Title: PGK1 – Phosphoglycerate kinase 1, Homo sapiens (entries 1 to 271 of 1631)

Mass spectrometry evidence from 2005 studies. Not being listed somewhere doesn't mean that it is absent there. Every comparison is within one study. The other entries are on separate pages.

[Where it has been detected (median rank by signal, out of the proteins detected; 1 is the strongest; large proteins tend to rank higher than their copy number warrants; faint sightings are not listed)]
• prostate cancer organoids; #2 of 7100 (1 study)
• SNU-423 cells; #5 of 6600 (1 study)
• CD34+ hematopoietic stem/progenitor cells; #6 of 7000 (1 study)
• COR-L24 cells; #7 of 8500 (1 study)
• stem cell-derived cardiomyocyte aggregates; #5 of 4000 (1 study)
• KBM-7 cells; #7 of 7500 (1 study)
• OECM-1 cells; #7 of 6700 (1 study)
• U1 cells (Homo sapiens with Human immunodeficiency virus 1); #7 of 6400 (1 study)
• LM3 cells; #7 of 5300 (1 study)
• HCC827 cells; #7 of 4500 (2 studies, 4 to 10)
• OPM-2 cells; #10 of 8100 (1 study)
• 3D intestinal model (Homo sapiens with Entamoeba histolytica); #4 of 1200 (1 study)
• HCCLM3 cells; #10 of 5800 (1 study)
• placenta barrier model; #11 of 7000 (1 study)
• lung microvascular endothelial cells; #9 of 4600 (1 study)
• Kasumi-1 cells; #9 of 4500 (3 studies, 2 to 19)
• intestinal organoid monolayers (Homo sapiens with microbial community); #11 of 6300 (1 study)
• NCI-H929 cells; #13 of 8500 (1 study)
• CD4+CCR6+ T cells; #11 of 5000 (1 study)
• osteosarcoma cells; #14 of 7100 (1 study)
• bone marrow leukemic blasts; #8 of 2200 (1 study)
• cartilage chondrocytes; #10 of 3100 (1 study)
• 3D intestinal model; #6 of 1100 (1 study)
• iPSC-derived retinal pigment epithelium; #16 of 7600 (1 study)
• choroid plexus organoids; #15 of 6300 (1 study)
• intestinal epithelial cell monolayers; #14 of 5500 (1 study)
• naive T cells; #14 of 5400 (1 study)
• NCI-H660 cells; #19 of 9500 (1 study)
• PeTa cells; #12 of 3700 (1 study)
• UPMM2 cells; #11 of 3000 (1 study)
• KMS-34 cells; #14 of 4700 (1 study)
• NB4 cells; #14 of 4900 (2 studies, 8 to 21)
• SiHa cells (Homo sapiens with Human papillomavirus type 16); #13 of 3900 (1 study)
• MOLT-4 cells; #16 of 5600 (2 studies, 10 to 21)
• urothelial cells; #18 of 7500 (1 study)
• HK-2 cells (Homo sapiens with Severe acute respiratory syndrome coronavirus 2); #14 of 4300 (1 study)
• RPMI-8226 cells; #15 of 4900 (3 studies, 15 to 24)
• memory T cells; #16 of 5500 (1 study)
• urothelial cells (Homo sapiens with BK polyomavirus); #19 of 7500 (1 study)
• PSN1 cells; #21 of 8900 (1 study)
• SIG-M5 cells; #17 of 5800 (1 study)
• UPMM3 cells; #13 of 3200 (1 study)
• iPSC-derived midbrain progenitor cells; #19 of 6700 (1 study)
• AMO-1 cells; #15 of 3900 (2 studies, 4 to 26)
• OCI-AML2 cells; #18 of 5200 (2 studies, 5 to 30)
• OMM2.5 cells; #14 of 3400 (1 study)
• epithelial cells; #13 of 2900 (1 study)
• SCC61 cells; #14 of 3300 (1 study)
• PC-3 cells; #18 of 5200 (11 studies, middle half 12 to 24)
• H441 cells; #22 of 7600 (3 studies, 13 to 46)
• PC-3 and PC-3M cells; #13 of 2600 (1 study)
• HFFF2 cells (Homo sapiens with Human betaherpesvirus 5); #21 of 6800 (1 study)
• LP-1 cells; #23 of 8100 (1 study)
• KG-1 cells; #20 of 6000 (1 study)
• Ishikawa cells; #19 of 5400 (2 studies, 17 to 21)
• NCI-H1568 cells; #22 of 7200 (1 study)
• retinal pigment epithelium; #22 of 7100 (1 study)
• OCI cells; #14 of 2900 (1 study)
• AsPC-1 cells; #17 of 4000 (3 studies, 8 to 24)
• A431/CCKBR cells; #16 of 3500 (1 study)
• ARPE-19 cells; #22 of 6600 (2 studies, 16 to 28)
• U-937 cells; #19 of 4900 (7 studies, 5 to 37)
• WM239A cells; #23 of 7200 (1 study)
• OCI-AML5 cells; #21 of 5900 (1 study)
• pancreatic neuroendocrine neoplasm; #23 of 7000 (1 study)
• 293T cells (Homo sapiens with Severe acute respiratory syndrome coronavirus 2); #24 of 7600 (1 study)
• enteroids; #22 of 6300 (1 study)
• T2 cells; #19 of 4700 (1 study)
• OCI-Ly1 cells; #25 of 7900 (1 study)
• monocytes (Homo sapiens with Zika virus); #15 of 2800 (1 study)
• GAMG cells; #24 of 7000 (2 studies, 21 to 26)
• peripheral blood leukocytes; #18 of 4100 (1 study)
• KG-1a cells; #22 of 6000 (1 study)
• UMRC-2 cells; #14 of 2400 (1 study)
• hippocampal graft (Homo sapiens with Mus musculus); #25 of 7600 (1 study)
• bronchial epithelial cells (Homo sapiens with Severe acute respiratory syndrome coronavirus 2); #21 of 5400 (1 study)
• RCC4 cells; #23 of 6300 (1 study)
• ME-1 cells; #22 of 5800 (1 study)
• ovarian tumor; #25 of 7300 (3 studies, 25 to 28)
• AC16 cells (Homo sapiens with Severe acute respiratory syndrome coronavirus 2); #20 of 4400 (1 study)
• QH cells; #18 of 3500 (1 study)
• Jurkat cells; #23 of 5600 (19 studies, middle half 10 to 32)
• MDA-MB-231-LM2 cells; #23 of 5600 (1 study)
• prostate tumor xenograft; #12 of 1500 (1 study)
• bronchial epithelial cells (Homo sapiens with Severe acute respiratory syndrome-related coronavirus); #23 of 5400 (1 study)
• kidney tubular epithelial cells; #30 of 9200 (1 study)
• OE19 cells; #18 of 3200 (1 study)
• cultured cancer cells; #29 of 8300 (1 study)
• dorsolateral prefrontal cortex; #17 of 2800 (1 study)
• Calu-3 cells (Homo sapiens with Severe acute respiratory syndrome coronavirus 2); #28 of 7400 (4 studies, 14 to 34)
• paraganglioma; #19 of 3500 (1 study)
• JJN-3 cells; #30 of 8400 (1 study)
• leukemic stem/progenitor cells; #29 of 7800 (1 study)
• KM12C cells; #27 of 6800 (1 study)
• conventional CD4+ T cells; #18 of 3000 (1 study)
• BLM cells; #29 of 7700 (1 study)
• HMC3 cells; #30 of 8200 (1 study)
• NCH82 cells; #17 of 2600 (1 study)
• SKM-1 cells; #26 of 6000 (1 study)
• granulosa cells; #22 of 4000 (4 studies, 18 to 37)
• mobilized peripheral blood CD34+ cells; #31 of 8300 (1 study)
• WaGa cells (Homo sapiens with Merkel cell polyomavirus); #22 of 4200 (1 study)
• H9 embryonic stem cells; #23 of 4600 (1 study)
• NALM-6 cells; #31 of 8100 (1 study)
• NCI-H1975 cells; #26 of 5500 (2 studies, 24 to 27)
• liver metastasis; #29 of 7000 (1 study)
• MNT-1 cells; #26 of 5800 (2 studies, 12 to 41)
• LS1034 cells; #31 of 7900 (1 study)
• anterior lens capsule; #26 of 5500 (1 study)
• HAP1 cells; #30 of 7000 (10 studies, middle half 20 to 48)
• 143B cells; #24 of 4500 (1 study)
• glioma stem cells; #30 of 7000 (3 studies, 19 to 150)
• regulatory T cells; #20 of 3100 (1 study)
• MKN cells; #17 of 2200 (1 study)
• T-ALL cells; #25 of 4800 (2 studies, 6 to 44)
• bronchial epithelial cells; #22 of 3700 (3 studies, 22 to 60)
• HUVEC-CS cells; #28 of 5900 (1 study)
• iPSC-derived macrophages; #24 of 4500 (4 studies, 19 to 50)
• SK-MEL-239 cells; #25 of 4700 (1 study)
• OV81.2 cells; #31 of 7200 (1 study)
• myoblasts (Homo sapiens with Zika virus); #21 of 3300 (1 study)
• myoblasts; #19 of 2700 (2 studies, 17 to 21)
• MKL-1 cells (Homo sapiens with Merkel cell polyomavirus); #23 of 3900 (1 study)
• colorectal cancer organoids; #25 of 4600 (4 studies, 16 to 66)
• fibroblasts (Homo sapiens with human cytomegalovirus); #30 of 6600 (1 study)
• ovarian clear cell carcinoma cells; #29 of 6100 (1 study)
• 2102Ep cells; #21 of 3200 (1 study)
• pericytes (Homo sapiens with Human immunodeficiency virus 1 with Severe acute respiratory syndrome coronavirus 2); #30 of 6500 (1 study)
• H4 neuroglioma cells; #22 of 3500 (1 study)
• limbal epithelial stem cells; #24 of 4100 (1 study)
• patient-derived glioblastoma cells; #24 of 4100 (1 study)
• PLB-985 cells; #29 of 5900 (1 study)
• CD3+ T cells; #21 of 3100 (1 study)
• HaCaT cells (Homo sapiens with Human alphaherpesvirus 1); #29 of 5800 (1 study)
• Mono-Mac-6 cells; #30 of 6000 (1 study)
• pancreatic cancer cell lines; #23 of 3500 (1 study)
• skin mast cells; #21 of 2900 (1 study)
• SET-2 cells; #30 of 5900 (1 study)
• KM12SM cells; #32 of 6700 (1 study)
• AC16 cells; #32 of 6500 (2 studies, 29 to 34)
• renal proximal tubular epithelial cells; #34 of 7500 (1 study)
• activated CD4+ T cells; #23 of 3400 (1 study)
• renal proximal tubular epithelial cells (Homo sapiens with BK polyomavirus); #34 of 7500 (1 study)
• tumor; #31 of 6200 (1 study)
• OCI-AML3 cells; #26 of 4300 (3 studies, 6 to 26)
• LM2 cells; #34 of 7400 (1 study)
• pericytes (Homo sapiens with Severe acute respiratory syndrome coronavirus 2); #32 of 6500 (1 study)
• low-density neutrophils; #23 of 3200 (1 study)
• adipose tissue mast cells; #22 of 3000 (1 study)
• LNCaP cells; #28 of 5000 (8 studies, middle half 23 to 50)
• EOL-1 cells; #31 of 5900 (1 study)
• low-grade serous ovarian carcinoma cell lines; #30 of 5500 (1 study)
• MM.1S cells; #30 of 5600 (8 studies, middle half 17 to 32)
• MV4-11 cells; #32 of 6300 (6 studies, 20 to 70)
• monocytes; #22 of 2900 (4 studies, 16 to 91)
• lymphoma cell lines; #39 of 9100 (1 study)
• HMy2.C1R cells; #36 of 7700 (1 study)
• HBEC3-KT cells; #28 of 4600 (1 study)
• iPSC-derived microglia; #28 of 4800 (4 studies, 5 to 63)
• SK-MEL-28 cells; #34 of 7000 (2 studies, 28 to 41)
• SNU-387 cells; #33 of 6300 (2 studies, 29 to 37)
• BxPC-3 cells; #22 of 2800 (4 studies, 17 to 50)
• retina; #27 of 4100 (2 studies, 9 to 45)
• SW620 cells; #30 of 5000 (6 studies, 18 to 42)
• induced regulatory T cells; #25 of 3500 (1 study)
• HPAF-II cells; #26 of 3800 (2 studies, 24 to 29)
• JeKo-1 cells; #32 of 5500 (1 study)
• Caco-2 cells; #29 of 4500 (7 studies, 3 to 87)
• luminal progenitor cells; #33 of 5800 (1 study)
• NT2-D1 cells; #30 of 4800 (1 study)
• PL-21 cells; #33 of 5700 (1 study)
• cerebral organoids; #33 of 5700 (8 studies, middle half 22 to 40)
• BT-474 cells; #34 of 5800 (4 studies, 18 to 64)
• MDA-MB-468 cells; #33 of 5600 (5 studies, 24 to 51)
• LS180 cells; #46 of 11000 (1 study)
• MCF7 and T47D cells; #38 of 7400 (1 study)
• Ewing sarcoma xenograft tumors (Homo sapiens with Mus musculus); #33 of 5600 (1 study)
• MD55A3 cells; #39 of 7700 (1 study)
• A375 cells; #33 of 5500 (15 studies, middle half 19 to 52)
• glioblastoma tumor; #25 of 3100 (1 study)
• pancreatic ductal adenocarcinoma cells; #17 of 1400 (1 study)
• pancreatic stellate cells; #23 of 2600 (2 studies, 14 to 32)
• THP-1 macrophages; #31 of 4800 (11 studies, middle half 24 to 38)
• SK-N-BE(2) cells; #36 of 6600 (2 studies, 32 to 41)
• SK-N-BE(2)-C cells; #31 of 4700 (1 study)
• ACH-3P cells; #23 of 2600 (1 study)
• left atrium; #33 of 5300 (1 study)
• HLE-B3 cells; #31 of 4600 (1 study)
• RKO cells; #33 of 5200 (9 studies, middle half 28 to 38)
• mature monocyte-derived dendritic cells (Homo sapiens with human herpesvirus 1); #28 of 3800 (1 study)
• HEL92.1.7 cells; #35 of 5800 (1 study)
• type 2 skeletal muscle fibers; #20 of 1900 (1 study)
• microglia; #39 of 7200 (1 study)
• SupT1 cells; #22 of 2300 (1 study)
• lentoid bodies; #43 of 8700 (1 study)
• 1321N1 cells; #48 of 11000 (1 study)
• A549 cells (Homo sapiens with Severe acute respiratory syndrome coronavirus 2); #30 of 4100 (4 studies, 27 to 61)
• RC-K8 cells; #41 of 7800 (1 study)
• monocyte-derived mature dendritic cells (Homo sapiens with Human alphaherpesvirus 1); #29 of 3900 (1 study)
• C1R cells; #22 of 2200 (1 study)
• HL-60 cells; #32 of 4600 (6 studies, 15 to 430)
• A673 cells; #36 of 5900 (2 studies, 25 to 47)
• HepAD38 cells; #31 of 4400 (1 study)
• pericytes; #38 of 6500 (1 study)
• ML-2 cells; #36 of 5800 (1 study)
• iPSC-derived midbrain dopaminergic neurons; #39 of 6800 (2 studies, 26 to 52)
• pancreatic tumor; #34 of 5100 (4 studies, 21 to 69)
• organotypic epidermis; #39 of 6700 (1 study)
• melanoma; #41 of 7300 (3 studies, 40 to 180)
• CFPAC-1 cells; #22 of 2200 (2 studies, 19 to 26)
• ovarian carcinoma; #32 of 4400 (1 study)
• jejunal enteroids; #40 of 6700 (1 study)
• cervical squamous cell carcinoma cells; #39 of 6300 (1 study)
• SKOV3-IP1 cells; #39 of 6300 (1 study)
• 293T cells; #36 of 5400 (2 studies, 25 to 47)
• MelJuSo cells; #35 of 5000 (2 studies, 27 to 43)
• H1792 cells; #27 of 2900 (1 study)
• Caco-2 cells (Homo sapiens with Severe acute respiratory syndrome coronavirus 2); #36 of 5100 (4 studies, 25 to 48)
• MM6 cells; #39 of 5900 (1 study)
• THP-1 cells (Homo sapiens with Mycobacterium marinum); #28 of 3100 (1 study)
• GP2d cells; #40 of 6200 (1 study)
• UT-7 cells; #39 of 5900 (1 study)
• THP-1 cells (Homo sapiens with Semliki Forest virus); #36 of 4900 (1 study)
• umbilical cord blood; #24 of 2200 (1 study)
• CHLA-266 cells; #27 of 2700 (1 study)
• 92-1 cells; #28 of 2900 (1 study)
• SK-MEL-2 cells; #42 of 6600 (1 study)
• CD4+ T cells; #27 of 2700 (5 studies, 9 to 640)
• U-87 MG cells; #38 of 5200 (4 studies, 26 to 82)
• SW480 cells; #42 of 6500 (9 studies, middle half 32 to 55)
• RS4;11 cells; #40 of 5800 (1 study)
• SUM159PT cells; #40 of 5600 (6 studies, 21 to 67)
• glioblastoma cells; #32 of 3600 (7 studies, 15 to 60)
• cortical organoids; #37 of 4800 (5 studies, 10 to 92)
• liver endothelial cells; #49 of 8400 (1 study)
• A549-hACE2 cells; #44 of 6700 (1 study)
• A2780 cells; #46 of 7300 (3 studies, 41 to 120)
• HFE cells; #22 of 1700 (1 study)
• AML blasts; #41 of 5800 (2 studies, 35 to 47)
• A549 cells (Homo sapiens with Influenza A virus); #46 of 7100 (4 studies, 25 to 88)
• gastric cancer cell lines; #47 of 7500 (1 study)
• MDA-MB-436 cells; #22 of 1600 (1 study)
• H4 cells; #39 of 5100 (1 study)
• monocyte-derived mature dendritic cells; #34 of 3900 (1 study)
• intermediate monocytes; #35 of 4100 (1 study)
• monocyte-derived mature dendritic cells (Homo sapiens with Human alphaherpesvirus 2); #34 of 3900 (1 study)
• nasal epithelium ALI culture; #36 of 4300 (1 study)
• Ewing sarcoma cells; #47 of 7300 (1 study)
• H1299 cells; #47 of 7300 (3 studies, 41 to 92)
• 2-cell embryo; #43 of 6100 (1 study)
• MDA-MB-231 cells; #36 of 4100 (40 studies, middle half 27 to 58)
• Merkel cell carcinoma xenograft tumor (Homo sapiens with Mus musculus); #57 of 11000 (1 study)
• mature monocyte-derived dendritic cells; #34 of 3800 (1 study)
• patient-derived tumoroids; #45 of 6600 (1 study)
• NCI-H838 cells; #31 of 3100 (1 study)
• 786-O cells; #13 of 550 (3 studies, 8 to 39)
• THP-1 cells; #37 of 4400 (17 studies, middle half 23 to 64)
• MRC-5 cells (Homo sapiens with Simian adenovirus Y25 with Severe acute respiratory syndrome coronavirus 2); #43 of 5900 (1 study)
• right atrium; #40 of 5200 (2 studies, 28 to 53)
• thymus; #31 of 3100 (1 study)
• A549 cells; #44 of 6200 (33 studies, middle half 34 to 57)
• VCaP cells; #44 of 6300 (2 studies, 39 to 50)
• HCA2 fibroblasts; #25 of 2000 (1 study)
• THP-1 macrophages (Homo sapiens with Vaccinia virus); #48 of 7200 (1 study)
• LN-18 cells; #27 of 2300 (1 study)
• RPTEC/TERT1 cells; #36 of 4000 (1 study)
• oocytes; #25 of 1900 (1 study)
• A549-hACE2 cells (Homo sapiens with Severe acute respiratory syndrome coronavirus 2); #47 of 6700 (1 study)
• cardiac fibroblasts; #32 of 3200 (2 studies, 22 to 43)
• parietal cortex; #35 of 3700 (1 study)
• PANC-1 and stellate cell co-culture; #27 of 2200 (1 study)